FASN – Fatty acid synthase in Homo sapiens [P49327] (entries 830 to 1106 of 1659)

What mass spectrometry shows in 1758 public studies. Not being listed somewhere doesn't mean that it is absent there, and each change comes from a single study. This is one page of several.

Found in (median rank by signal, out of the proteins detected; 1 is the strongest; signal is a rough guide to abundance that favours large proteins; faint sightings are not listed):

dermis: rank 790 of 2300 (3 studies, 420 to 1500)
pheochromocytoma cells: rank 1000 of 3600 (1 study)
meninges: rank 880 of 2800 (2 studies, 320 to 1400)
skin tumor: rank 1300 of 6500 (1 study)
kidney: rank 1100 of 4200 (4 studies, 340 to 1700)
reticulocytes: rank 580 of 1200 (1 study)
CD4+CCR6+ T cells: rank 1200 of 5000 (1 study)
intracellular in epithelial cells (Pseudomonas aeruginosa with Homo sapiens): rank 1100 of 4200 (1 study)
olfactory mucosa: rank 1000 of 3300 (1 study)
follicular fluid: rank 540 of 980 (1 study)
tonsil: rank 1000 of 3600 (2 studies, 820 to 1300)
sonicate fluid: rank 950 of 2700 (1 study)
anterior lens capsule: rank 1400 of 5500 (1 study)
leukemic stem/progenitor cells: rank 1600 of 7800 (1 study)
2-cell embryo: rank 1400 of 6100 (1 study)
thyroid gland: rank 1200 of 4100 (2 studies, 1100 to 1300)
monocytes: rank 1000 of 2900 (4 studies, 800 to 1200)
left atrial appendage: rank 870 of 2200 (1 study)
CD8+ T cells: rank 910 of 2400 (4 studies, 190 to 1700)
mobilized peripheral blood CD34+ cells: rank 1700 of 8300 (1 study)
mitral valve: rank 1000 of 3000 (1 study)
seminal vesicle: rank 820 of 1800 (1 study)
tumor-associated macrophages: rank 1300 of 4700 (2 studies, 250 to 2400)
glomerulus: rank 940 of 2300 (2 studies, 420 to 1500)
bronchoalveolar lavage fluid: rank 1100 of 3200 (2 studies, 1100 to 1200)
heart left ventricle: rank 1500 of 5500 (3 studies, 1400 to 1700)
jejunal mucosa: rank 1600 of 6400 (1 study)
pancreatic stroma: rank 900 of 2000 (1 study)
neutrophils: rank 1100 of 3100 (4 studies, 260 to 2700)
regulatory T cells: rank 1100 of 3100 (1 study)
circulating osteoprogenitor cells: rank 1100 of 2900 (1 study)
mature scar: rank 780 of 1400 (1 study)
temporal artery: rank 1400 of 4200 (1 study)
naive T cells: rank 1500 of 5400 (1 study)
mural thrombus: rank 890 of 1700 (1 study)
amniotic fluid cells: rank 1200 of 2700 (1 study)
right atrial appendage: rank 1400 of 3900 (1 study)
surgical drain fluid: rank 930 of 1700 (1 study)
conventional CD4+ T cells: rank 1200 of 3000 (1 study)
bone marrow: rank 1400 of 3800 (2 studies, 520 to 2400)
skeletal muscle: rank 1400 of 3600 (6 studies, 490 to 2400)
ocular surface: rank 960 of 1600 (1 study)
cardiac fibroblasts: rank 1400 of 3200 (2 studies, 91 to 2600)
tear fluid: rank 1200 of 2700 (6 studies, 370 to 1400)
gastric tumor stroma: rank 960 of 1500 (1 study)
exocrine pancreas: rank 1900 of 5800 (2 studies, 1300 to 2500)
jejunal enterocytes: rank 1900 of 6200 (1 study)
occipital artery: rank 1600 of 4200 (1 study)
terminal ileum: rank 1000 of 1500 (1 study)
drain fluid: rank 990 of 1500 (1 study)
thyroid: rank 1200 of 1900 (1 study)
muscle-tendon tissue: rank 1500 of 3000 (1 study)
myocardium: rank 1400 of 2800 (1 study)
blood neutrophils: rank 1700 of 3900 (8 studies, middle half 1500 to 1900)
skeletal muscle fibers: rank 1400 of 2400 (3 studies, 1200 to 1400)
gastric tumor tissue immune cells: rank 1100 of 1600 (1 study)
CD3+ T cells: rank 1600 of 3100 (1 study)
heart: rank 1700 of 3500 (2 studies, 700 to 2800)
carotid artery: rank 1500 of 2200 (1 study)
intermediate monocytes: rank 2000 of 4100 (1 study)
SCC-25 cells: rank 1800 of 3300 (1 study)
aortic valve: rank 2000 of 3800 (1 study)
chronic lymphocytic leukemia cells: rank 2000 of 3400 (2 studies, 1500 to 2500)
left ventricle: rank 2500 of 5000 (5 studies, 1700 to 3600)
adipose tissue mast cells: rank 2000 of 3000 (1 study)
skin mast cells: rank 2000 of 2900 (1 study)
carotid atherosclerotic plaque: rank 2600 of 4400 (1 study)
soleus muscle: rank 3300 of 5800 (1 study)
interventricular septum: rank 3700 of 5400 (1 study)

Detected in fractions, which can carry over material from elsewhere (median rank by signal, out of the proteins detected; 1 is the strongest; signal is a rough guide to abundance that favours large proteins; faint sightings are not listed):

MIHA cells, extracellular vesicles: rank 1 of 1800 (1 study)
HCT116 cells, cytoplasm: rank 2 of 3000 (2 studies, 2 to 3)
HCT116 cells, membranes: rank 3 of 3100 (2 studies, 2 to 4)
DiFi cells, extracellular nanoparticles: rank 2 of 1300 (1 study)
Huh7 cells, cytoplasm: rank 6 of 5700 (1 study)
iPSC-derived cortical neurons, insoluble fraction: rank 5 of 3200 (1 study)
NCI-H358 cells in decellularized lung scaffold, extracellular matrix extract (Homo sapiens with Rattus norvegicus): rank 5 of 3000 (1 study)
SK-BR-3 cells, membranes: rank 5 of 2500 (1 study)
HEK293 cells, soluble fraction: rank 7 of 4300 (1 study)
MDA-MB-231 cells, sheddome supernatant: rank 5 of 2100 (1 study)
MDA-MB-468 cells, culture medium: rank 6 of 2400 (1 study)
K562 cells, NP-40-soluble fraction: rank 9 of 5400 (1 study)
breast adipose tissue, extracellular vesicles: rank 6 of 2300 (1 study)
MHCC97L cells, extracellular vesicles: rank 5 of 1500 (1 study)
Huh7 cells, culture medium: rank 5 of 1400 (1 study)
LoVo cells, extracellular vesicles: rank 6 of 2000 (1 study)
HCT116 cells, extracellular vesicles: rank 7 of 1800 (1 study)
HEK293T cells, FUS droplets: rank 8 of 2400 (1 study)
primary NK cells, extracellular vesicles: rank 7 of 1700 (1 study)
MHCCLM3 cells, extracellular vesicles: rank 7 of 1500 (1 study)
MT-2 cells, culture medium (Homo sapiens with human T-lymphotropic virus 1): rank 6 of 830 (1 study)
C-33 A cells, cytoplasm: rank 10 of 2300 (1 study)
H1299 cells, nuclear inclusions: rank 13 of 3300 (1 study)
naive pluripotent stem cells, chromatin: rank 18 of 5600 (1 study)
adipocytes, mitochondria: rank 12 of 2000 (1 study)
JEG-3 cells, extracellular vesicles (Homo sapiens with Zika virus): rank 11 of 1600 (1 study)
angular gyrus, sarkosyl-insoluble fraction: rank 24 of 7500 (1 study)
fetal cortex cerebroids, insoluble extracellular matrix fraction: rank 15 of 2500 (1 study)
K562 cells, lysosomal insoluble fraction: rank 18 of 3600 (1 study)
H1703 cells, culture medium: rank 10 of 1100 (1 study)
HNSCC cell lines, culture medium: rank 18 of 3000 (1 study)
HEK293 cells, cytosol: rank 16 of 2200 (2 studies, 8 to 24)
pancreatic cancer cell lines, cell surface: rank 21 of 3600 (1 study)
HEK293T cells, polyG inclusions: rank 8 of 520 (1 study)
Expi293F cells, extracellular vesicles: rank 19 of 2900 (1 study)
MCF7 cells, extracellular vesicles: rank 17 of 2000 (5 studies, 1 to 43)
H522 cells, culture medium: rank 14 of 1300 (1 study)
pancreatic cancer cell lines, culture medium: rank 22 of 2900 (2 studies, 19 to 25)
HEK293 cells, culture medium: rank 18 of 1900 (2 studies, 2 to 34)
MEG-01 cells, secretome: rank 21 of 2300 (1 study)
HepG2 cells, mitochondria: rank 18 of 1700 (1 study)
fibroblasts, cytosol: rank 35 of 6100 (1 study)
fibroblasts, cytosol (Homo sapiens with Murine respirovirus): rank 35 of 5900 (1 study)
LN-308 cells, culture medium: rank 15 of 1100 (1 study)
lung cancer cell lines, culture medium: rank 30 of 4100 (1 study)
JEG-3 cells, extracellular vesicles: rank 20 of 1600 (1 study)
HT-1197 cells, amyloid fraction: rank 20 of 1500 (1 study)
LNCaP cells, extracellular vesicles: rank 33 of 3800 (1 study)
A431 cells, culture medium: rank 18 of 1100 (1 study)
RT4 cells, amyloid fraction: rank 20 of 1300 (1 study)
LAPC-4 cells, extracellular vesicles: rank 42 of 5600 (1 study)
kidney organoids, cellular fraction: rank 36 of 4100 (1 study)
HPDE cells, culture medium: rank 25 of 2000 (1 study)
milk, extracellular vesicles: rank 7 of 140 (1 study)
MCF7 cells, cytosol: rank 17 of 810 (1 study)
NCI-H358 tumoroids, extracellular matrix extract: rank 30 of 2500 (1 study)
COLO 205 cells, extracellular vesicles: rank 28 of 2100 (1 study)
HCT116 cells, mitochondria: rank 32 of 2700 (1 study)
seminal plasma, extracellular vesicles: rank 32 of 2200 (1 study)
Caco-2 cells, extracellular vesicles: rank 28 of 1700 (1 study)
KM12L4a cells, culture medium: rank 36 of 2700 (1 study)
breast fibroblasts, extracellular vesicles: rank 24 of 1100 (1 study)
MOLM-14 cells, extracellular vesicles: rank 38 of 2800 (1 study)
retinal pigment epithelium, mitochondria-enriched fraction: rank 46 of 4100 (1 study)
colorectal cancer cell lines, culture medium: rank 47 of 4100 (1 study)
pancreatic cancer stem cells, culture medium: rank 28 of 1400 (1 study)
H69AR cells, membranes: rank 22 of 830 (1 study)
pancreatic cancer cell lines, nucleus: rank 41 of 2800 (1 study)
virions (Zaire ebolavirus with Homo sapiens): rank 46 of 3300 (1 study)
MIA PaCa-2 cells, soluble fraction: rank 36 of 2000 (1 study)
HT-29 cells, extracellular vesicles: rank 39 of 2300 (1 study)
T47D cells, mitochondria: rank 38 of 2100 (1 study)
HEK293T cells, extracellular vesicles: rank 42 of 2300 (4 studies, 12 to 73)
IMR-90 cells, insoluble fraction: rank 75 of 7300 (1 study)
IGR37 cells, insoluble secretome fraction: rank 18 of 420 (1 study)
KG-1a cells, SMA-resistant membranes: rank 46 of 2700 (1 study)
LoVo cells, culture medium: rank 42 of 2100 (1 study)
K562 cells, extracellular vesicles: rank 38 of 1700 (2 studies, 21 to 55)
SW480 cells, extracellular vesicles: rank 38 of 1600 (2 studies, 24 to 53)
HEK293T cells, culture medium: rank 38 of 1600 (1 study)
16HBE14o- cells, extracellular vesicles: rank 28 of 830 (1 study)
U2OS cells, SDS-insoluble fraction: rank 31 of 1000 (1 study)
H2228 cells, culture medium: rank 37 of 1300 (1 study)
Ewing sarcoma xenograft tumors, plasma membrane (Homo sapiens with Mus musculus): rank 45 of 1800 (1 study)
PANC-1 cells, culture medium: rank 50 of 2200 (2 studies, 22 to 77)
brain microvascular endothelial cells, extracellular vesicles (Homo sapiens with Escherichia coli): rank 39 of 1200 (1 study)
PANC-1 cells, extracellular vesicles: rank 59 of 2500 (1 study)
HT-29 cells, culture medium: rank 56 of 2200 (1 study)
pancreatic cancer cells, culture medium: rank 44 of 1300 (1 study)
MIA PaCa-2 cells, membranes: rank 58 of 2300 (1 study)
HEK293T cells, gel filtration complex fractions: rank 48 of 1500 (1 study)
induced pluripotent stem cells, culture medium: rank 49 of 1600 (1 study)
angular gyrus, Sarkosyl-soluble fraction: rank 79 of 4000 (1 study)
liver, microsomes: rank 77 of 3800 (1 study)
BxPC-3 cells, extracellular vesicles (Homo sapiens with Rattus norvegicus): rank 39 of 960 (1 study)
keratinocytes, integrin adhesion complexes: rank 48 of 1500 (1 study)
BEAS-2B cells, cytoplasm: rank 78 of 3800 (1 study)
myeloma cell lines, cell surface: rank 37 of 850 (1 study)
glioblastoma cells, culture medium: rank 62 of 2300 (2 studies, 11 to 110)
kidney organoids, extracellular matrix: rank 76 of 3500 (1 study)
trophectoderm stem cells, extracellular vesicles: rank 61 of 2300 (1 study)
HPDE H6c7 cells, culture medium: rank 29 of 510 (1 study)
Jurkat cells, extracellular vesicles: rank 72 of 3100 (2 studies, 58 to 85)
virions (Human betaherpesvirus 5 with Homo sapiens): rank 64 of 2300 (2 studies, 49 to 78)
HEK293F cells, cytoplasm: rank 100 of 5700 (1 study)
PNT2 cells, membranes: rank 78 of 3000 (1 study)
spinal cord, synaptoneurosomes: rank 110 of 5500 (1 study)
fetal cortex cerebroids, cellular CHAPS-soluble fraction: rank 76 of 2700 (1 study)
trophectoderm stem cells, nanovesicles: rank 67 of 2100 (1 study)
cerebral cortex, synaptoneurosomes: rank 110 of 5400 (1 study)
metastatic melanoma tissue, extracellular vesicles: rank 120 of 6000 (1 study)
U2OS cells, mitochondria: rank 70 of 2100 (1 study)
HEK293T cells, microsomes: rank 130 of 6400 (1 study)
HEK293T cells, lysosomes: rank 84 of 2700 (1 study)
COLO 205 cells, culture medium: rank 76 of 2200 (1 study)
SH-SY5Y cells, mitochondria: rank 88 of 3000 (1 study)
cerebral cortex, sarkosyl-insoluble fraction: rank 70 of 1800 (1 study)
MDA-MB-231 cells, culture medium: rank 80 of 2300 (4 studies, 18 to 340)
CD4+ T cells, extracellular vesicles: rank 52 of 1000 (1 study)
liver, low-speed pellet: rank 110 of 3600 (1 study)
HCT116 cells, nucleus: rank 100 of 3100 (4 studies, 23 to 250)
skin, cellular extract: rank 70 of 1500 (1 study)
BxPC-3 cells, extracellular vesicles: rank 110 of 3600 (2 studies, 48 to 170)
U937 cells, culture medium: rank 84 of 2100 (1 study)
T128 cells, cell surface: rank 97 of 2800 (1 study)
pancreatic stellate cells, culture medium: rank 85 of 2100 (1 study)
vascular smooth muscle cells, extracellular vesicles: rank 89 of 2300 (2 studies, 86 to 92)
cancer-associated fibroblasts, culture medium: rank 90 of 2300 (2 studies, 70 to 110)
L363 cells, cell surface: rank 100 of 3000 (1 study)
SUIT-2 cells, culture medium: rank 88 of 1900 (1 study)
omentum, extracellular matrix: rank 55 of 730 (1 study)
HCT116 cells, culture medium: rank 100 of 2400 (2 studies, 25 to 180)
foreskin fibroblasts, cytoplasm: rank 160 of 5900 (1 study)
HEK293 cells, mitochondria: rank 120 of 3100 (6 studies, 35 to 1100)
kidney organoids, cell surface: rank 40 of 350 (1 study)
brain microvascular endothelial cells, culture medium: rank 89 of 1700 (1 study)
bronchial epithelial cells, mucus: rank 140 of 4000 (1 study)
MOLM-13 cells, mitochondria: rank 100 of 2100 (1 study)
LS1034 cells, culture medium: rank 170 of 5700 (1 study)
PLB-985 cells, extracellular vesicles: rank 88 of 1500 (1 study)
RKO cells, culture medium: rank 110 of 2200 (1 study)
NCI-H2081 cells, culture medium: rank 88 of 1400 (1 study)
trophectoderm stem cells, cell surface: rank 74 of 1000 (1 study)
HBEC3-KT cells, culture medium: rank 50 of 460 (1 study)
nasal epithelial cells, mucus: rank 150 of 4000 (1 study)
kidney machine perfusate, depleted of abundant proteins: rank 58 of 600 (1 study)
iPSC-derived astrocytes, extracellular vesicles (Homo sapiens with JC polyomavirus): rank 140 of 3600 (1 study)
PLB-985 cells, extracellular vesicles (Homo sapiens with Aspergillus fumigatus): rank 93 of 1500 (1 study)
plasma cells, cell surface: rank 140 of 3500 (1 study)
adipocytes, culture medium: rank 96 of 1600 (1 study)
BLaER1 cells, chromatin: rank 170 of 4800 (1 study)
HepaRG cells, culture medium: rank 63 of 640 (1 study)
breast milk, milk serum: rank 36 of 200 (1 study)
Caco-2 cells, culture medium: rank 120 of 2100 (2 studies, 93 to 140)
HEK293F cells, cytosol: rank 140 of 2900 (1 study)
fibroblasts, organelles (Homo sapiens with Murine respirovirus): rank 220 of 6700 (1 study)
iPSC-derived astrocytes, extracellular vesicles: rank 160 of 3600 (1 study)
MIA PaCa-2 cells, culture medium: rank 130 of 2600 (2 studies, 120 to 150)
RPMI 8226 cells, cell surface: rank 140 of 2900 (2 studies, 130 to 160)
breast cancer cell lines, culture medium: rank 100 of 1500 (1 study)
HF-TERT fibroblasts, cell surface (Homo sapiens with human cytomegalovirus): rank 110 of 1700 (1 study)
iPSC-derived astrocytes, culture medium: rank 150 of 3100 (1 study)
H1975 cells, culture medium: rank 84 of 920 (2 studies, 50 to 120)
MDA-MB-231 cells, mitochondria: rank 130 of 2100 (1 study)
1411H cells, culture medium: rank 87 of 990 (1 study)
RS4;11 cells, cell surface: rank 140 of 2600 (1 study)
pancreatic ductal adenocarcinoma cells, secretome: rank 160 of 3100 (1 study)
cerebral organoids, extracellular vesicles: rank 100 of 1300 (1 study)
Man-13 embryonic stem cells, culture medium: rank 140 of 2300 (1 study)
SW1573 cells, culture medium: rank 90 of 970 (1 study)
cerebral cortex, insoluble fraction: rank 100 of 1200 (1 study)
HBEC34-KT cells, culture medium: rank 110 of 1400 (1 study)
lung microvascular endothelial cells, culture medium: rank 51 of 300 (1 study)
fibroblasts, organelles: rank 240 of 6700 (1 study)
brain microvascular endothelial cells, extracellular vesicles: rank 120 of 1500 (3 studies, 28 to 170)
HaCaT cells, culture medium: rank 100 of 1100 (1 study)
glioma cells, extracellular vesicles: rank 96 of 980 (1 study)
natural killer cells, extracellular vesicles: rank 82 of 700 (1 study)
fetal cortex cerebroids, soluble ECM fraction: rank 160 of 2800 (1 study)
PC-3 cells, extracellular vesicles: rank 99 of 1000 (3 studies, 77 to 150)
H3255 cells, culture medium: rank 91 of 840 (1 study)
HepG2 cells, culture medium: rank 110 of 1100 (1 study)
MCF-7 cells, culture medium: rank 77 of 580 (1 study)
3D bone model, culture medium: rank 150 of 2300 (1 study)
MCF7 cells, membrane and organelle fraction: rank 140 of 1800 (1 study)
iPSC-derived motor neurons, synaptosomes: rank 190 of 3300 (1 study)
endothelial cells, extracellular vesicles: rank 110 of 1100 (1 study)
subventricular zone, extracellular matrix: rank 88 of 700 (1 study)
OVCAR-8 cells, cell surface: rank 120 of 1300 (1 study)
MDA-MB-231 cells, extracellular vesicles: rank 130 of 1500 (8 studies, middle half 25 to 170)
Capan-2 cells, culture medium: rank 80 of 560 (1 study)
white matter, extracellular vesicles: rank 200 of 3500 (1 study)
keratinocytes, culture medium: rank 140 of 1600 (1 study)
A549 cells, late endosomes (Homo sapiens with Influenza A virus): rank 290 of 7200 (1 study)
NB-EBC1 cells, plasma membrane: rank 240 of 5000 (1 study)
U-87 MG cells, extracellular vesicles: rank 51 of 210 (1 study)
fibroblasts, culture medium: rank 130 of 1300 (1 study)
THP-1 cells, culture medium: rank 160 of 2000 (1 study)
HFFF-TERT fibroblasts, cell surface: rank 150 of 1900 (2 studies, 91 to 220)
AGS cells, extracellular vesicles (Homo sapiens with Helicobacter pylori): rank 140 of 1600 (1 study)
A549 cells, early endosomes (Homo sapiens with Influenza A virus): rank 310 of 7400 (1 study)
engineered vascular tissue, soluble extract: rank 330 of 8100 (1 study)
K562 cells, lysosomes: rank 220 of 3700 (1 study)
LN-18 cells, culture medium: rank 83 of 510 (1 study)
brain white matter, myelin: rank 250 of 4600 (1 study)
HUVEC, extracellular matrix deposit: rank 150 of 1700 (1 study)
B-ALL cell lines, cell surface: rank 100 of 750 (1 study)
AMO-1 cells, cell surface: rank 190 of 2600 (3 studies, 150 to 730)